Title: Protein content of uninfected primary human brain astrocytes in culture (1 to 232 of 5582)

Primary astrocytes isolated from healthy human brain cortex were grown in astrocyte growth medium and left uninfected. They served as controls in a study of HIV-1 and SARS-CoV-2 infection of brain cells. Whole-cell proteins were measured by isobaric-tag (TMTpro) mass spectrometry.

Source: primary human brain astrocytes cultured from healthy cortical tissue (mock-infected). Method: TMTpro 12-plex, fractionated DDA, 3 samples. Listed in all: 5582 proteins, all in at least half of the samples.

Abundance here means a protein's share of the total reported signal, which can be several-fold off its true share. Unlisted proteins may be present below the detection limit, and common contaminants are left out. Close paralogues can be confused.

VIM (Vimentin) [P08670]: 30000 ppm; MYH9 (Myosin-9) [P35579]: 18000 ppm; FLNA (Filamin-A) [P21333]: 18000 ppm; CALD1 (Caldesmon) [Q05682]: 16000 ppm; PLEC (Plectin) [Q15149]: 16000 ppm; ACTB (Actin, cytoplasmic 1) [P60709]: 13000 ppm; AHNAK (Neuroblast differentiation-associated protein AHNAK) [Q09666]: 11000 ppm; FLNB (Filamin-B) [O75369]: 9200 ppm; ANXA2 (Annexin A2) [P07355]: 7600 ppm; HSPA5 (Endoplasmic reticulum chaperone BiP) [P11021]: 7300 ppm; GAPDH (Glyceraldehyde-3-phosphate dehydrogenase) [P04406]: 6500 ppm; P4HB (Protein disulfide-isomerase) [P07237]: 6400 ppm; FN1 (Fibronectin) [P02751]: 6000 ppm; FLNC (Filamin-C) [Q14315]: 5600 ppm; HSP90B1 (Endoplasmin) [P14625]: 5600 ppm; CALR (Calreticulin) [P27797]: 5600 ppm.
LMNA (Prelamin-A/C) [P02545]: 5600 ppm; PDIA3 (Protein disulfide-isomerase A3) [P30101]: 5500 ppm; ACTN1 (Alpha-actinin-1) [P12814]: 4600 ppm; VCL (Vinculin) [P18206]: 4400 ppm; PKM (Pyruvate kinase PKM) [P14618]: 4200 ppm; SERPINH1 (Serpin H1) [P50454]: 4100 ppm; ACTN4 (Alpha-actinin-4) [O43707]: 3800 ppm; CKAP4 (Cytoskeleton-associated protein 4) [Q07065]: 3800 ppm; ANXA6 (Annexin A6) [P08133]: 3800 ppm; DYNC1H1 (Cytoplasmic dynein 1 heavy chain 1) [Q14204]: 3800 ppm; ATP5F1A (ATP synthase F(1) complex subunit alpha, mitochondrial) [P25705]: 3800 ppm; TLN1 (Talin-1) [Q9Y490]: 3400 ppm; PDIA4 (Protein disulfide-isomerase A4) [P13667]: 3300 ppm; NPM1 (Nucleophosmin) [P06748]: 3300 ppm; TAGLN (Transgelin) [Q01995]: 3300 ppm; SPTAN1 (Spectrin alpha chain, non-erythrocytic 1) [Q13813]: 3200 ppm.
PPIB (Peptidyl-prolyl cis-trans isomerase B) [P23284]: 3100 ppm; RRBP1 (Ribosome-binding protein 1) [Q9P2E9]: 3000 ppm; MYOF (Myoferlin) [Q9NZM1]: 3000 ppm; TPM1 (Tropomyosin alpha-1 chain) [P09493]: 2900 ppm; HNRNPU (Heterogeneous nuclear ribonucleoprotein U) [Q00839]: 2800 ppm; HSPD1 (60 kDa heat shock protein, mitochondrial) [P10809]: 2800 ppm; PRKDC (DNA-dependent protein kinase catalytic subunit) [P78527]: 2700 ppm; NCL (Nucleolin) [P19338]: 2600 ppm; SPTBN1 (Spectrin beta chain, non-erythrocytic 1) [Q01082]: 2500 ppm; NES (Nestin) [P48681]: 2500 ppm; CLTC (Clathrin heavy chain 1) [Q00610]: 2400 ppm; KTN1 (Kinectin) [Q86UP2]: 2300 ppm; TPM4 (Tropomyosin alpha-4 chain) [P67936]: 2200 ppm; PALLD (Palladin) [Q8WX93]: 2200 ppm; PLOD2 (Procollagen-lysine,2-oxoglutarate 5-dioxygenase 2) [O00469]: 2200 ppm; HADHA (Trifunctional enzyme subunit alpha, mitochondrial) [P40939]: 2200 ppm.
CTSD (Cathepsin D) [P07339]: 2100 ppm; MAP1B (Microtubule-associated protein 1B) [P46821]: 2100 ppm; RPN1 (Dolichyl-diphosphooligosaccharide--protein glycosyltransferase subunit 1) [P04843]: 2100 ppm; LRP1 (Prolow-density lipoprotein receptor-related protein 1) [Q07954]: 2100 ppm; ITGAV (Integrin alpha-V) [P06756]: 2100 ppm; CANX (Calnexin) [P27824]: 2000 ppm; HNRNPA2B1 (Heterogeneous nuclear ribonucleoproteins A2/B1) [P22626]: 2000 ppm; HK1 (Hexokinase-1) [P19367]: 2000 ppm; HNRNPM (Heterogeneous nuclear ribonucleoprotein M) [P52272]: 2000 ppm; H4C1 (Histone H4) [P62805]: 2000 ppm; EEF2 (Elongation factor 2) [P13639]: 1900 ppm; MAP4 (Microtubule-associated protein 4) [P27816]: 1900 ppm; WDR1 (WD repeat-containing protein 1) [O75083]: 1900 ppm; HNRNPC (Heterogeneous nuclear ribonucleoproteins C1/C2) [P07910]: 1900 ppm; RPL3 (Large ribosomal subunit protein uL3) [P39023]: 1800 ppm; PPIA (Peptidyl-prolyl cis-trans isomerase A) [P62937]: 1800 ppm.
HSPA8 (Heat shock cognate 71 kDa protein) [P11142]: 1800 ppm; HNRNPA1 (Heterogeneous nuclear ribonucleoprotein A1) [P09651]: 1800 ppm; ENO1 (Alpha-enolase) [P06733]: 1700 ppm; MSN (Moesin) [P26038]: 1700 ppm; HYOU1 (Hypoxia up-regulated protein 1) [Q9Y4L1]: 1700 ppm; ATP5F1B (ATP synthase F(1) complex subunit beta, mitochondrial) [P06576]: 1700 ppm; HNRNPA3 (Heterogeneous nuclear ribonucleoprotein A3) [P51991]: 1700 ppm; HSPA9 (Stress-70 protein, mitochondrial) [P38646]: 1600 ppm; VDAC1 (Non-selective voltage-gated ion channel VDAC1) [P21796]: 1600 ppm; SVIL (Supervillin) [O95425]: 1600 ppm; CNN1 (Calponin-1) [P51911]: 1600 ppm; LGALS1 (Galectin-1) [P09382]: 1600 ppm; SLC25A3 (Solute carrier family 25 member 3) [Q00325]: 1600 ppm; CNN2 (Calponin-2) [Q99439]: 1600 ppm; IQGAP1 (Ras GTPase-activating-like protein IQGAP1) [P46940]: 1600 ppm; HSPG2 (Basement membrane-specific heparan sulfate proteoglycan core protein) [P98160]: 1600 ppm.
PRKCSH (Glucosidase 2 subunit beta) [P14314]: 1600 ppm; VCP (Transitional endoplasmic reticulum ATPase) [P55072]: 1600 ppm; GFAP (Glial fibrillary acidic protein) [P14136]: 1500 ppm; GANAB (Neutral alpha-glucosidase AB) [Q14697]: 1500 ppm; ITGB1 (Integrin beta-1) [P05556]: 1500 ppm; HSP90AB1 (Heat shock protein HSP 90-beta) [P08238]: 1500 ppm; LIMA1 (LIM domain and actin-binding protein 1) [Q9UHB6]: 1500 ppm; CAP1 (Adenylyl cyclase-associated protein 1) [Q01518]: 1500 ppm; IMMT (MICOS complex subunit MIC60) [Q16891]: 1500 ppm; MYH10 (Myosin-10) [P35580]: 1500 ppm; HSD17B4 (Peroxisomal multifunctional enzyme type 2) [P51659]: 1500 ppm; TALDO1 (Transaldolase) [P37837]: 1400 ppm; MACF1 (Microtubule-actin cross-linking factor 1, isoforms 1/2/3/4/5) [Q9UPN3]: 1400 ppm; RPL6 (Large ribosomal subunit protein eL6) [Q02878]: 1400 ppm; HDLBP (Vigilin) [Q00341]: 1400 ppm; TKT (Transketolase) [P29401]: 1400 ppm.
RPS19 (Small ribosomal subunit protein eS19) [P39019]: 1400 ppm; PFN1 (Profilin-1) [P07737]: 1400 ppm; MDH2 (Malate dehydrogenase, mitochondrial) [P40926]: 1400 ppm; ILF3 (Interleukin enhancer-binding factor 3) [Q12906]: 1400 ppm; CNN3 (Calponin-3) [Q15417]: 1400 ppm; SND1 (Staphylococcal nuclease domain-containing protein 1) [Q7KZF4]: 1400 ppm; TNC (Tenascin) [P24821]: 1400 ppm; RPS2 (Small ribosomal subunit protein uS5) [P15880]: 1400 ppm; LRPPRC (Leucine-rich PPR motif-containing protein, mitochondrial) [P42704]: 1400 ppm; RPS9 (Small ribosomal subunit protein uS4) [P46781]: 1400 ppm; PDLIM4 (PDZ and LIM domain protein 4) [P50479]: 1300 ppm; PGK1 (Phosphoglycerate kinase 1) [P00558]: 1300 ppm; COL1A1 (Collagen alpha-1(I) chain) [P02452]: 1300 ppm; FKBP10 (Peptidyl-prolyl cis-trans isomerase FKBP10) [Q96AY3]: 1300 ppm; EEF1A1 (Elongation factor 1-alpha 1) [P68104]: 1300 ppm; HSP90AA1 (Heat shock protein HSP 90-alpha) [P07900]: 1300 ppm.
RPL5 (Large ribosomal subunit protein uL18) [P46777]: 1300 ppm; RACK1 (Small ribosomal subunit protein RACK1) [P63244]: 1300 ppm; RPL4 (Large ribosomal subunit protein uL4) [P36578]: 1300 ppm; UBA1 (Ubiquitin-like modifier-activating enzyme 1) [P22314]: 1200 ppm; BCAP31 (B-cell receptor-associated protein 31) [P51572]: 1200 ppm; TPM3 (Tropomyosin alpha-3 chain) [P06753]: 1200 ppm; PHB2 (Prohibitin-2) [Q99623]: 1200 ppm; TPI1 (Triosephosphate isomerase) [P60174]: 1200 ppm; LDHB (L-lactate dehydrogenase B chain) [P07195]: 1200 ppm; NEXN (Nexilin) [Q0ZGT2]: 1200 ppm; LMNB2 (Lamin-B2) [Q03252]: 1200 ppm; ANXA1 (Annexin A1) [P04083]: 1200 ppm; RPL10A (Large ribosomal subunit protein uL1) [P62906]: 1200 ppm; MVP (Major vault protein) [Q14764]: 1200 ppm; CSRP2 (Cysteine and glycine-rich protein 2) [Q16527]: 1200 ppm; ALDH1B1 (Aldehyde dehydrogenase X, mitochondrial) [P30837]: 1200 ppm.
UGGT1 (UDP-glucose:glycoprotein glucosyltransferase 1) [Q9NYU2]: 1200 ppm; XRCC6 (X-ray repair cross-complementing protein 6) [P12956]: 1200 ppm; HSPB1 (Heat shock protein beta-1) [P04792]: 1200 ppm; ATP2A2 (Sarcoplasmic/endoplasmic reticulum calcium ATPase 2) [P16615]: 1100 ppm; GLUD1 (Glutamate dehydrogenase 1, mitochondrial) [P00367]: 1100 ppm; ACO2 (Aconitate hydratase, mitochondrial) [Q99798]: 1100 ppm; MYO1B (Unconventional myosin-Ib) [O43795]: 1100 ppm; TXNDC5 (Thioredoxin domain-containing protein 5) [Q8NBS9]: 1100 ppm; CCT8 (T-complex protein 1 subunit theta) [P50990]: 1100 ppm; CALU (Calumenin) [O43852]: 1100 ppm; ALDOA (Fructose-bisphosphate aldolase A) [P04075]: 1100 ppm; TPR (Nucleoprotein TPR) [P12270]: 1100 ppm; RCN1 (Reticulocalbin-1) [Q15293]: 1100 ppm; RPS3A (Small ribosomal subunit protein eS1) [P61247]: 1100 ppm; CTNNA1 (Catenin alpha-1) [P35221]: 1100 ppm; CCT5 (T-complex protein 1 subunit epsilon) [P48643]: 1100 ppm.
VDAC2 (Non-selective voltage-gated ion channel VDAC2) [P45880]: 1100 ppm; ANXA5 (Annexin A5) [P08758]: 1100 ppm; PDLIM7 (PDZ and LIM domain protein 7) [Q9NR12]: 1100 ppm; RPS3 (Small ribosomal subunit protein uS3) [P23396]: 1100 ppm; ILF2 (Interleukin enhancer-binding factor 2) [Q12905]: 1100 ppm; SFPQ (Splicing factor, proline- and glutamine-rich) [P23246]: 1100 ppm; MATR3 (Matrin-3) [P43243]: 1100 ppm; NONO (Non-POU domain-containing octamer-binding protein) [Q15233]: 1000 ppm; IGF2R (Cation-independent mannose-6-phosphate receptor) [P11717]: 1000 ppm; YWHAE (14-3-3 protein epsilon) [P62258]: 1000 ppm; TUFM (Elongation factor Tu, mitochondrial) [P49411]: 1000 ppm; RPL7 (Large ribosomal subunit protein uL30) [P18124]: 1000 ppm; SOD2 (Superoxide dismutase [Mn], mitochondrial) [P04179]: 1000 ppm; RPS11 (Small ribosomal subunit protein uS17) [P62280]: 1000 ppm; GOT2 (Aspartate aminotransferase, mitochondrial) [P00505]: 1000 ppm; H1-5 (Histone H1.5) [P16401]: 1000 ppm.
STIP1 (Stress-induced-phosphoprotein 1) [P31948]: 1000 ppm; SSB (Lupus La protein) [P05455]: 1000 ppm; EZR (Ezrin) [P15311]: 1000 ppm; HADHB (Trifunctional enzyme subunit beta, mitochondrial) [P55084]: 1000 ppm; RPS6 (Small ribosomal subunit protein eS6) [P62753]: 1000 ppm; RTN4 (Reticulon-4) [Q9NQC3]: 1000 ppm; MYLK (Myosin light chain kinase, smooth muscle) [Q15746]: 1000 ppm; ATP1A1 (Sodium/potassium-transporting ATPase subunit alpha-1) [P05023]: 980 ppm; RPL26 (Large ribosomal subunit protein uL24) [P61254]: 980 ppm; AKAP12 (A-kinase anchor protein 12) [Q02952]: 980 ppm; LMNB1 (Lamin-B1) [P20700]: 960 ppm; MYO1C (Unconventional myosin-Ic) [O00159]: 950 ppm; EPHX1 (Epoxide hydrolase 1) [P07099]: 950 ppm; SYNM (Synemin) [O15061]: 950 ppm; PLOD1 (Procollagen-lysine,2-oxoglutarate 5-dioxygenase 1) [Q02809]: 950 ppm; SLC3A2 (Amino acid transporter heavy chain SLC3A2) [P08195]: 940 ppm.
LAMB1 (Laminin subunit beta-1) [P07942]: 940 ppm; ACLY (ATP-citrate synthase) [P53396]: 940 ppm; TGFBI (Transforming growth factor-beta-induced protein ig-h3) [Q15582]: 930 ppm; DHX9 (ATP-dependent RNA helicase A) [Q08211]: 930 ppm; CTTN (Src substrate cortactin) [Q14247]: 930 ppm; PSMD2 (26S proteasome non-ATPase regulatory subunit 2) [Q13200]: 920 ppm; EPRS1 (Bifunctional glutamate/proline--tRNA ligase) [P07814]: 920 ppm; SYNCRIP (Heterogeneous nuclear ribonucleoprotein Q) [O60506]: 920 ppm; ECHS1 (Enoyl-CoA hydratase, mitochondrial) [P30084]: 920 ppm; P4HA1 (Prolyl 4-hydroxylase subunit alpha-1) [P13674]: 920 ppm; TAGLN2 (Transgelin-2) [P37802]: 910 ppm; DPYSL3 (Dihydropyrimidinase-related protein 3) [Q14195]: 910 ppm; RAI14 (Ankycorbin) [Q9P0K7]: 910 ppm; PLS3 (Plastin-3) [P13797]: 910 ppm; HNRNPK (Heterogeneous nuclear ribonucleoprotein K) [P61978]: 900 ppm; CCT2 (T-complex protein 1 subunit beta) [P78371]: 900 ppm.
RPL7A (Large ribosomal subunit protein eL8) [P62424]: 900 ppm; RPL15 (Large ribosomal subunit protein eL15) [P61313]: 900 ppm; LMO7 (LIM domain only protein 7) [Q8WWI1]: 890 ppm; ALDH18A1 (Delta-1-pyrroline-5-carboxylate synthase) [P54886]: 890 ppm; PRPF8 (Pre-mRNA-processing-splicing factor 8) [Q6P2Q9]: 890 ppm; RPS13 (Small ribosomal subunit protein uS15) [P62277]: 870 ppm; MYL6 (Myosin light polypeptide 6) [P60660]: 860 ppm; EEF1G (Elongation factor 1-gamma) [P26641]: 860 ppm; EIF3A (Eukaryotic translation initiation factor 3 subunit A) [Q14152]: 860 ppm; HSPE1 (10 kDa heat shock protein, mitochondrial) [P61604]: 860 ppm; SHMT2 (Serine hydroxymethyltransferase, mitochondrial) [P34897]: 860 ppm; ACTA2 (Actin, aortic smooth muscle) [P62736]: 860 ppm; GLG1 (Golgi apparatus protein 1) [Q92896]: 860 ppm; CTSB (Cathepsin B) [P07858]: 850 ppm; DDOST (Dolichyl-diphosphooligosaccharide--protein glycosyltransferase 48 kDa subunit) [P39656]: 840 ppm; SERPINE1 (Plasminogen activator inhibitor 1) [P05121]: 840 ppm.
ACADVL (Very long-chain specific acyl-CoA dehydrogenase, mitochondrial) [P49748]: 830 ppm; PHB1 (Prohibitin 1) [P35232]: 830 ppm; DLD (Dihydrolipoyl dehydrogenase, mitochondrial) [P09622]: 830 ppm; CCT7 (T-complex protein 1 subunit eta) [Q99832]: 830 ppm; IDH2 (Isocitrate dehydrogenase [NADP], mitochondrial) [P48735]: 830 ppm; SF3B1 (Splicing factor 3B subunit 1) [O75533]: 830 ppm; LRRC59 (Leucine-rich repeat-containing protein 59) [Q96AG4]: 830 ppm; LAMC1 (Laminin subunit gamma-1) [P11047]: 820 ppm; TRIM28 (Transcription intermediary factor 1-beta) [Q13263]: 820 ppm; PDIA6 (Protein disulfide-isomerase A6) [Q15084]: 810 ppm; TCP1 (T-complex protein 1 subunit alpha) [P17987]: 810 ppm; CCT4 (T-complex protein 1 subunit delta) [P50991]: 810 ppm; FBN1 (Fibrillin-1) [P35555]: 800 ppm; EIF4G1 (Eukaryotic translation initiation factor 4 gamma 1) [Q04637]: 800 ppm; XRCC5 (X-ray repair cross-complementing protein 5) [P13010]: 790 ppm; NME2 (Nucleoside diphosphate kinase B) [P22392]: 790 ppm.
MRC2 (C-type mannose receptor 2) [Q9UBG0]: 780 ppm; MMP14 (Matrix metalloproteinase-14) [P50281]: 780 ppm; CAVIN1 (Caveolae-associated protein 1) [Q6NZI2]: 780 ppm; CCT3 (T-complex protein 1 subunit gamma) [P49368]: 770 ppm; PML (Protein PML) [P29590]: 770 ppm; HNRNPL (Heterogeneous nuclear ribonucleoprotein L) [P14866]: 770 ppm; CYB5R3 (NADH-cytochrome b5 reductase 3) [P00387]: 770 ppm; DDB1 (DNA damage-binding protein 1) [Q16531]: 760 ppm.

Vimentin, myosin-9, filamins, plectin and caldesmon lead the list, with transgelin and nestin also among the most abundant proteins, while the astrocyte marker GFAP is not among the top fifty. This actomyosin- and intermediate-filament-rich profile is more mesenchymal than astrocytes in the brain. Culture conditions can cause this, but with smooth-muscle-type proteins such as transgelin and caldesmon ranking above GFAP, the culture may also contain pericyte- or fibroblast-like cells.